# gpdh-3 Probable glycerol-3-phosphate dehydrogenase, mitochondrial in Caenorhabditis elegans

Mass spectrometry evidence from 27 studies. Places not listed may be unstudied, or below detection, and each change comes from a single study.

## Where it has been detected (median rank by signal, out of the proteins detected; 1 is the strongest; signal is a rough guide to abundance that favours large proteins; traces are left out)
young adult | no. 360 of 5200 (2 studies, 350 to 360)
dauer larva | no. 300 of 3100 (1 study)
larva | no. 680 of 3300 (1 study)
whole organism | no. 870 of 4100 (6 studies, 770 to 1100)
whole animal | no. 1100 of 4700 (4 studies, 600 to 1600)
L4 larva | no. 1000 of 3800 (2 studies, 950 to 1100)
whole body | no. 1300 of 5200 (6 studies, 1000 to 1600)
intestine | no. 880 of 2100 (1 study)
adult worm | no. 1000 of 2100 (1 study)
whole worm | no. 890 of 1400 (1 study)
gonad | no. 1300 of 2500 (1 study)
gravid adult | no. 1500 of 3400 (1 study)

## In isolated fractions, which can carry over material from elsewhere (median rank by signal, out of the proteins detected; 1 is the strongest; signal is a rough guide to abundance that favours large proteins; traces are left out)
whole animal, polysomes | no. 320 of 2900 (1 study)
whole animal, insoluble fraction | no. 540 of 3900 (1 study)
whole-animal lysate, insoluble fraction | no. 460 of 2700 (1 study)
L4 larva, mitochondria | no. 1100 of 5900 (1 study)
whole-animal lysate, soluble fraction | no. 990 of 4000 (1 study)

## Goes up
single whole adult Caenorhabditis elegans worms | adult day 5 vs adult day 1 | 1.5x (n=11)
whole adult C. elegans worms | day 15 vs day 1 of adulthood, wild type | 1.5x (n=4)

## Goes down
whole daf-2(e1370) mutant Caenorhabditis elegans larvae | L3 larvae (exiting dauer) vs dauer larvae | 3.8x (n=3)

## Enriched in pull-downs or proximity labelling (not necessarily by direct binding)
anti-amyloid-beta (6E10) immunoprecipitates from lysates of whole Caenorhabditis elegans expressing wrmScarlet in muscle | amyloid-beta 1-42 reporter strain vs wrmScarlet-only control strain, anti-amyloid-beta immunoprecipitation | 3.5x (n=3)

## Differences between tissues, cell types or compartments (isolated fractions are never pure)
Caenorhabditis elegans | gonad vs intestine, single-worm tissue | 2.5x lower (n=6)
Caenorhabditis elegans | gonad vs intestine, tissue pooled from five worms | 1.9x lower (n=4)